## MAP1LC3A – Sus scrofa microtubule-associated protein 1 light chain 3 alpha (MAP1LC3A), mRNA., Sus scrofa

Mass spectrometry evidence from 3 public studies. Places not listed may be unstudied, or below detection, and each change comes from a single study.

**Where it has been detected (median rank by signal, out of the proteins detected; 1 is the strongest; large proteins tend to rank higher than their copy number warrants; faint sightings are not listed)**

- caudate nucleus [no. 1300 of 5100 (1 study)]
- cerebral cortex [no. 1400 of 4600 (1 study)]
- left atrium [no. 1700 of 5200 (1 study)]
- right atrium [no. 1800 of 5200 (1 study)]
- left ventricle [no. 2200 of 5000 (1 study)]
- right ventricle [no. 2300 of 5000 (1 study)]
- longissimus dorsi muscle [no. 2400 of 5100 (1 study)]

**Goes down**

- longissimus dorsi muscle of large-body Lijiang pigs | 6 months vs 0 months old, large-body Lijiang pigs | 1.8× (n=3)
- longissimus dorsi muscle of small-body Lijiang pigs | 6 months vs 0 months old, small-body Lijiang pigs | 2.7× (n=3)